Title: Protein content of human hi12 induced pluripotent stem cells (1 to 262 of 9957)

Induced pluripotent stem cells are reprogrammed somatic cells that can give rise to all three germ layers. The hi12 line was expanded on laminin-521 in serum-free E8 medium. Before lysis, the cells were deprived of the E8 growth-factor supplements for 4 hours, forming the starved arm of a 33-cell-line proteome and phosphoproteome atlas.

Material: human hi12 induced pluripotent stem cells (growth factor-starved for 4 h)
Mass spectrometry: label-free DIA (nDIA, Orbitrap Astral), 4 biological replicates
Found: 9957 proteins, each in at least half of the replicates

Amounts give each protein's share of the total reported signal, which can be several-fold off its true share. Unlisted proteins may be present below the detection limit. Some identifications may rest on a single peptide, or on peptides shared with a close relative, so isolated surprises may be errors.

H4C1 (Histone H4): 1.8%; EEF1A1 (Elongation factor 1-alpha 1): 1.5%; H2AC4/H2AC25 (Histone H2A type 1-B/E): 1.3%; H2BC21 (Histone H2B type 2-E): 1.1%; ACTB (Actin, cytoplasmic 1): 1%; TUBA1B (Tubulin alpha-1B chain): 0.72%; GAPDH (Glyceraldehyde-3-phosphate dehydrogenase): 0.68%; H1-4 (Histone H1.4): 0.57%; TUBB4B (Tubulin beta-4B chain): 0.48%; HSP90AB1 (Heat shock protein HSP 90-beta): 0.48%.
CFL1 (Cofilin-1): 0.43%; PPIA (Peptidyl-prolyl cis-trans isomerase A): 0.42%; ENO1 (Alpha-enolase): 0.41%; PFN1 (Profilin-1): 0.41%; TUBB (Tubulin beta chain): 0.41%; H1-3 (Histone H1.3): 0.37%; PKM (Pyruvate kinase PKM): 0.36%; EIF5A (Eukaryotic translation initiation factor 5A-1): 0.34%; YWHAZ (14-3-3 protein zeta/delta): 0.33%; HNRNPA2B1 (Heterogeneous nuclear ribonucleoproteins A2/B1): 0.33%.
RPS27A (Ubiquitin-ribosomal protein eS31 fusion protein): 0.33%; H1-5 (Histone H1.5): 0.32%; YWHAB (14-3-3 protein beta/alpha): 0.32%; HSPE1 (10 kDa heat shock protein, mitochondrial): 0.32%; VIM (Vimentin): 0.32%; ANXA2 (Annexin A2): 0.32%; RPLP2 (Large ribosomal subunit protein P2): 0.31%; RPS25 (Small ribosomal subunit protein eS25): 0.31%; HSPA8 (Heat shock cognate 71 kDa protein): 0.31%; PRDX1 (Peroxiredoxin-1): 0.3%.
RPL18 (Large ribosomal subunit protein eL18): 0.3%; HSP90AA1 (Heat shock protein HSP 90-alpha): 0.28%; NPM1 (Nucleophosmin): 0.28%; ALDOA (Fructose-bisphosphate aldolase A): 0.26%; RAN (GTP-binding nuclear protein Ran): 0.25%; RPSA (Small ribosomal subunit protein uS2): 0.24%; PTMA (Prothymosin alpha): 0.23%; LDHB (L-lactate dehydrogenase B chain): 0.23%; EIF4A2 (Eukaryotic initiation factor 4A-II): 0.23%; H3C1 (Histone H3.1): 0.22%.
TRAP1 (Heat shock protein 75 kDa, mitochondrial): 0.22%; UCHL1 (Ubiquitin carboxyl-terminal hydrolase isozyme L1): 0.22%; RPS13 (Small ribosomal subunit protein uS15): 0.21%; GSTP1 (Glutathione S-transferase P): 0.21%; RPS3 (Small ribosomal subunit protein uS3): 0.21%; PGK1 (Phosphoglycerate kinase 1): 0.2%; HSPD1 (60 kDa heat shock protein, mitochondrial): 0.2%; NCL (Nucleolin): 0.2%; H2AZ1/H2AZ2 (Histone H2A.Z): 0.2%; RPS16 (Small ribosomal subunit protein uS9): 0.19%.
LDHA (L-lactate dehydrogenase A chain): 0.19%; PHGDH (D-3-phosphoglycerate dehydrogenase): 0.19%; RDX (Radixin): 0.19%; HCFC2 (Host cell factor 2): 0.19%; UBE2NL (Putative ubiquitin-conjugating enzyme E2 N-like): 0.19%; RPL27A (Large ribosomal subunit protein uL15): 0.18%; EEF2 (Elongation factor 2): 0.18%; TPM4 (Tropomyosin alpha-4 chain): 0.18%; RPL14 (Large ribosomal subunit protein eL14): 0.18%; RPL12 (Large ribosomal subunit protein uL11): 0.17%.
RPS10 (Small ribosomal subunit protein eS10): 0.17%; RPL4 (Large ribosomal subunit protein uL4): 0.17%; HSPA5 (Endoplasmic reticulum chaperone BiP): 0.17%; SRSF3 (Serine/arginine-rich splicing factor 3): 0.17%; RPS14 (Small ribosomal subunit protein uS11): 0.17%; TUBB2A (Tubulin beta-2A chain): 0.16%; RPL7 (Large ribosomal subunit protein uL30): 0.16%; PABPC1 (Polyadenylate-binding protein 1): 0.16%; HNRNPA1 (Heterogeneous nuclear ribonucleoprotein A1): 0.16%; PRDX6 (Peroxiredoxin-6): 0.16%.
RPL7A (Large ribosomal subunit protein eL8): 0.16%; RPS9 (Small ribosomal subunit protein uS4): 0.15%; HNRNPK (Heterogeneous nuclear ribonucleoprotein K): 0.15%; RPLP0 (Large ribosomal subunit protein uL10): 0.15%; RPL13A (Large ribosomal subunit protein uL13): 0.15%; MYH10 (Myosin-10): 0.15%; SLC25A5 (ADP/ATP translocase 2): 0.15%; EIF4A1 (Eukaryotic initiation factor 4A-I): 0.15%; STARD9 (StAR-related lipid transfer protein 9): 0.15%; HNRNPU (Heterogeneous nuclear ribonucleoprotein U): 0.15%.
SNRPD3 (Small nuclear ribonucleoprotein Sm D3): 0.14%; RPL27 (Large ribosomal subunit protein eL27): 0.14%; HSPA1A/HSPA1B (Heat shock 70 kDa protein 1A): 0.14%; HSPA9 (Stress-70 protein, mitochondrial): 0.14%; DDX5 (Probable ATP-dependent RNA helicase DDX5): 0.14%; RPL22 (Large ribosomal subunit protein eL22): 0.14%; RPL21 (Large ribosomal subunit protein eL21): 0.14%; CLIC1 (Chloride intracellular channel protein 1): 0.14%; RPS4X (Small ribosomal subunit protein eS4, X isoform): 0.14%; RPS8 (Small ribosomal subunit protein eS8): 0.14%.
RPL31 (Large ribosomal subunit protein eL31): 0.13%; HMGB1 (High mobility group protein B1): 0.13%; HNRNPD (Heterogeneous nuclear ribonucleoprotein D0): 0.13%; ANXA2P2 (Putative annexin A2-like protein): 0.13%; PDIA3 (Protein disulfide-isomerase A3): 0.13%; YWHAE (14-3-3 protein epsilon): 0.13%; HNRNPC (Heterogeneous nuclear ribonucleoproteins C1/C2): 0.13%; SET (Protein SET): 0.13%; SETSIP (Protein SETSIP): 0.13%; KRT8 (Keratin, type II cytoskeletal 8): 0.13%.
RPL13 (Large ribosomal subunit protein eL13): 0.13%; RPS20 (Small ribosomal subunit protein uS10): 0.13%; HSP90B1 (Endoplasmin): 0.13%; ENO3 (Beta-enolase): 0.13%; S100A11 (Protein S100-A11): 0.13%; ATP5F1A (ATP synthase F(1) complex subunit alpha, mitochondrial): 0.13%; ARF3 (ADP-ribosylation factor 3): 0.13%; TKT (Transketolase): 0.12%; NAP1L1 (Nucleosome assembly protein 1-like 1): 0.12%; RPS7 (Small ribosomal subunit protein eS7): 0.12%.
KRT6A (Keratin, type II cytoskeletal 6A): 0.12%; RPL26 (Large ribosomal subunit protein uL24): 0.12%; EEF1G (Elongation factor 1-gamma): 0.12%; PHB1 (Prohibitin 1): 0.12%; RPL35 (Large ribosomal subunit protein uL29): 0.12%; VDAC2 (Non-selective voltage-gated ion channel VDAC2): 0.12%; DDX39A (ATP-dependent RNA helicase DDX39A): 0.12%; ANXA5 (Annexin A5): 0.12%; RPL8 (Large ribosomal subunit protein uL2): 0.12%; CCT2 (T-complex protein 1 subunit beta): 0.11%.
PSMA8 (Proteasome subunit alpha-type 8): 0.11%; RPL17 (Large ribosomal subunit protein uL22): 0.11%; RPL5 (Large ribosomal subunit protein uL18): 0.11%; TXN (Thioredoxin): 0.11%; RPS28 (Small ribosomal subunit protein eS28): 0.11%; RPL24 (Large ribosomal subunit protein eL24): 0.11%; CCT6A (T-complex protein 1 subunit zeta): 0.11%; RPS2 (Small ribosomal subunit protein uS5): 0.11%; ATP5F1B (ATP synthase F(1) complex subunit beta, mitochondrial): 0.11%; EEF1D (Elongation factor 1-delta): 0.11%.
PPIB (Peptidyl-prolyl cis-trans isomerase B): 0.11%; PCBP1 (Poly(rC)-binding protein 1): 0.1%; RPL23A (Large ribosomal subunit protein uL23): 0.1%; AHCY (Adenosylhomocysteinase): 0.1%; FDPS (Farnesyl pyrophosphate synthase): 0.1%; VCP (Transitional endoplasmic reticulum ATPase): 0.1%; PCBP2 (Poly(rC)-binding protein 2): 0.1%; RPS11 (Small ribosomal subunit protein uS17): 0.1%; TUBB6 (Tubulin beta-6 chain): 0.1%; UBE2L3 (Ubiquitin-conjugating enzyme E2 L3): 0.1%.
HNRNPH1 (Heterogeneous nuclear ribonucleoprotein H): 0.1%; RPS18 (Small ribosomal subunit protein uS13): 0.1%; FLNA (Filamin-A): 0.1%; ACTN1 (Alpha-actinin-1): 0.098%; YBX1 (Y-box-binding protein 1): 0.098%; TPM3 (Tropomyosin alpha-3 chain): 0.098%; RPL34 (Large ribosomal subunit protein eL34): 0.097%; RPL6 (Large ribosomal subunit protein eL6): 0.097%; ILF2 (Interleukin enhancer-binding factor 2): 0.097%; RPS19 (Small ribosomal subunit protein eS19): 0.096%.
XRCC6 (X-ray repair cross-complementing protein 6): 0.095%; SERBP1 (SERPINE1 mRNA-binding protein 1): 0.095%; NME2 (Nucleoside diphosphate kinase B): 0.095%; PAICS (Bifunctional phosphoribosylaminoimidazole carboxylase/phosphoribosylaminoimidazole succinocarboxamide synthetase): 0.095%; SRSF1 (Serine/arginine-rich splicing factor 1): 0.094%; PA2G4 (Proliferation-associated protein 2G4): 0.094%; DHX9 (ATP-dependent RNA helicase A): 0.093%; TPM1 (Tropomyosin alpha-1 chain): 0.093%; CLTC (Clathrin heavy chain 1): 0.093%; PSMA6 (Proteasome subunit alpha type-6): 0.093%.
PSAT1 (Phosphoserine aminotransferase): 0.092%; KRT18 (Keratin, type I cytoskeletal 18): 0.092%; CCT8 (T-complex protein 1 subunit theta): 0.092%; RPL15 (Large ribosomal subunit protein eL15): 0.092%; SFPQ (Splicing factor, proline- and glutamine-rich): 0.09%; PTGES3 (Prostaglandin E synthase 3): 0.09%; GDI2 (Rab GDP dissociation inhibitor beta): 0.09%; GSTO1 (Glutathione S-transferase omega-1): 0.09%; SYNCRIP (Heterogeneous nuclear ribonucleoprotein Q): 0.089%; NACA (Nascent polypeptide-associated complex subunit alpha, muscle-specific form): 0.088%.
PHB2 (Prohibitin-2): 0.088%; RPS6 (Small ribosomal subunit protein eS6): 0.088%; HNRNPM (Heterogeneous nuclear ribonucleoprotein M): 0.087%; NME1 (Nucleoside diphosphate kinase A): 0.087%; LIN28A (Protein lin-28 homolog A): 0.087%; SNRPD2 (Small nuclear ribonucleoprotein Sm D2): 0.087%; RBMX (RNA-binding motif protein, X chromosome): 0.086%; MYH9 (Myosin-9): 0.086%; UGP2 (UTP--glucose-1-phosphate uridylyltransferase): 0.086%; PGD (6-phosphogluconate dehydrogenase, decarboxylating): 0.086%.
PRDX3 (Thioredoxin-dependent peroxide reductase, mitochondrial): 0.086%; PRDX2 (Peroxiredoxin-2): 0.086%; ERP29 (Endoplasmic reticulum resident protein 29): 0.085%; ALDOC (Fructose-bisphosphate aldolase C): 0.085%; RAB1B (Ras-related protein Rab-1B): 0.084%; MDH1 (Malate dehydrogenase, cytoplasmic): 0.084%; TALDO1 (Transaldolase): 0.084%; RPL9 (Large ribosomal subunit protein uL6): 0.084%; LASP1 (LIM and SH3 domain protein 1): 0.084%; P4HB (Protein disulfide-isomerase): 0.083%.
STMN1 (Stathmin): 0.083%; VCL (Vinculin): 0.083%; RPS24 (Small ribosomal subunit protein eS24): 0.083%; ANXA1 (Annexin A1): 0.082%; RACK1 (Small ribosomal subunit protein RACK1): 0.082%; PSMB6 (Proteasome subunit beta type-6): 0.082%; SYNE1 (Nesprin-1): 0.082%; BANF1 (Barrier-to-autointegration factor): 0.082%; PDIA4 (Protein disulfide-isomerase A4): 0.082%; CCT4 (T-complex protein 1 subunit delta): 0.081%.
MDH2 (Malate dehydrogenase, mitochondrial): 0.081%; CSE1L (Exportin-2): 0.081%; TPI1 (Triosephosphate isomerase): 0.08%; RPL10A (Large ribosomal subunit protein uL1): 0.08%; S100A10 (Protein S100-A10): 0.08%; FLNB (Filamin-B): 0.079%; TAGLN2 (Transgelin-2): 0.079%; CCT3 (T-complex protein 1 subunit gamma): 0.079%; HNRNPA3 (Heterogeneous nuclear ribonucleoprotein A3): 0.078%; RPS3A (Small ribosomal subunit protein eS1): 0.078%.
RPS15A (Small ribosomal subunit protein uS8): 0.077%; MIF (Macrophage migration inhibitory factor): 0.077%; SSB (Lupus La protein): 0.077%; RPL11 (Large ribosomal subunit protein uL5): 0.077%; ST13 (Hsc70-interacting protein): 0.076%; XRCC5 (X-ray repair cross-complementing protein 5): 0.076%; STIP1 (Stress-induced-phosphoprotein 1): 0.076%; HSPA4 (Heat shock 70 kDa protein 4): 0.075%; TAF15 (TATA-binding protein-associated factor 2N): 0.075%; ACTN4 (Alpha-actinin-4): 0.075%.
CSTB (Cystatin-B): 0.075%; PDIA6 (Protein disulfide-isomerase A6): 0.075%; APRT (Adenine phosphoribosyltransferase): 0.075%; HMGA1 (High mobility group protein HMG-I/HMG-Y): 0.075%; NASP (Nuclear autoantigenic sperm protein): 0.074%; PPIAL4H (Peptidyl-prolyl cis-trans isomerase A-like 4H): 0.074%; SRSF7 (Serine/arginine-rich splicing factor 7): 0.074%; RPL38 (Large ribosomal subunit protein eL38): 0.073%; DDX3Y (ATP-dependent RNA helicase DDX3Y): 0.072%; APEX1 (DNA repair nuclease/redox regulator APEX1): 0.071%.
TRIM28 (Transcription intermediary factor 1-beta): 0.071%; KPNA2 (Importin subunit alpha-1): 0.071%; ADH5 (Alcohol dehydrogenase class-3): 0.071%; RPL19 (Large ribosomal subunit protein eL19): 0.071%; PSMA5 (Proteasome subunit alpha type-5): 0.071%; SUMO2 (Small ubiquitin-related modifier 2): 0.07%; TUFM (Elongation factor Tu, mitochondrial): 0.07%; LMNB1 (Lamin-B1): 0.07%; CAPZA1 (F-actin-capping protein subunit alpha-1): 0.069%; NDUFB11 (NADH dehydrogenase [ubiquinone] 1 beta subcomplex subunit 11, mitochondrial): 0.069%.
FASN (Fatty acid synthase): 0.069%; CALML3 (Calmodulin-like protein 3): 0.068%; FABP5 (Fatty acid-binding protein 5): 0.068%; ACTBL2 (Beta-actin-like protein 2): 0.068%; FSCN1 (Fascin): 0.068%; RPL29 (Large ribosomal subunit protein eL29): 0.067%; RPL36 (Large ribosomal subunit protein eL36): 0.067%; HNRNPDL (Heterogeneous nuclear ribonucleoprotein D-like): 0.067%; TCP1 (T-complex protein 1 subunit alpha): 0.067%; RPL18A (Large ribosomal subunit protein eL20): 0.067%.
MATR3 (Matrin-3): 0.066%; WDR1 (WD repeat-containing protein 1): 0.066%; SERPINH1 (Serpin H1): 0.066%; MAGOHB (Protein mago nashi homolog 2): 0.066%; KRT19 (Keratin, type I cytoskeletal 19): 0.066%; BSG (Basigin): 0.066%; RPS5 (Small ribosomal subunit protein uS7): 0.065%; RPL3 (Large ribosomal subunit protein uL3): 0.065%; RPS12 (Small ribosomal subunit protein eS12): 0.065%; ILF3 (Interleukin enhancer-binding factor 3): 0.065%.
CNN2 (Calponin-2): 0.065%; CTSD (Cathepsin D): 0.065%.

Histones, nucleophosmin, ribosomal proteins and the translation factors EEF1A1, EIF5A and EIF4A2 rank high, reflecting the high biosynthetic activity of pluripotent cells. UCHL1 is also among the abundant proteins.